Library-matched small molecules in human blood plasma from a sleep and circadian disruption study

Blood plasma was collected from human volunteers taking part in a study of sleep loss and circadian disruption, and analysed by untargeted reversed-phase liquid chromatography with tandem mass spectrometry in positive ion mode. Samples from all study conditions are pooled here. Compounds were named by matching fragmentation spectra to reference libraries, so the list covers only molecules that ionise well and have library spectra, and it misses many major plasma metabolites.

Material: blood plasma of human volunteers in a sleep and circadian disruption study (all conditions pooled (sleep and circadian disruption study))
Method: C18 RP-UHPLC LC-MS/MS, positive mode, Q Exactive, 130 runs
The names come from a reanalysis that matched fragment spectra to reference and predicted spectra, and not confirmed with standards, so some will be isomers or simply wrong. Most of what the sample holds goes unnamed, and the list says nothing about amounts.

{"molecule": "Hypaphorine", "runs found in": "129/130"}
{"molecule": "Kynurenine", "runs found in": "127/130"}
{"molecule": "Phenylacetylglutamine", "runs found in": "125/130"}
{"molecule": "Phenylalanyl-tryptophan", "runs found in": "124/130"}
{"molecule": "Glycoursodeoxycholic acid", "runs found in": "110/130"}
{"molecule": "Cortisol", "runs found in": "107/130"}
{"molecule": "Piperine", "runs found in": "105/130"}
{"molecule": "Glycocholic acid", "runs found in": "102/130"}
{"molecule": "Glycerophosphocholine", "runs found in": "85/130"}
{"molecule": "Indolelactic acid", "runs found in": "85/130"}
{"molecule": "Arginine", "runs found in": "75/130"}
{"molecule": "Loliolide", "runs found in": "51/130"}
{"molecule": "Tyrosine", "runs found in": "46/130"}
{"molecule": "Cholic acid", "runs found in": "42/130"}
{"molecule": "Pantothenic acid", "runs found in": "38/130"}
{"molecule": "Lumichrome", "runs found in": "33/130"}
{"molecule": "N6-Threonylcarbamoyladenosine", "runs found in": "14/130"}
{"molecule": "Sulfoglycolithocholic acid", "runs found in": "13/130"}
{"molecule": "gamma-CEHC", "runs found in": "10/130"}
{"molecule": "Histidine", "runs found in": "10/130"}
{"molecule": "pyroGlu-Pro", "runs found in": "7/130"}

Host metabolites such as kynurenine, cortisol, glycerophosphocholine and glycine-conjugated bile acids sit alongside gut microbial products like phenylacetylglutamine and indolelactic acid. Diet-derived compounds also appear, including piperine from black pepper, hypaphorine and the vitamin E breakdown product gamma-CEHC. The glycoursodeoxycholic acid match cannot be told apart from its more abundant isomer glycochenodeoxycholic acid by fragmentation spectra alone.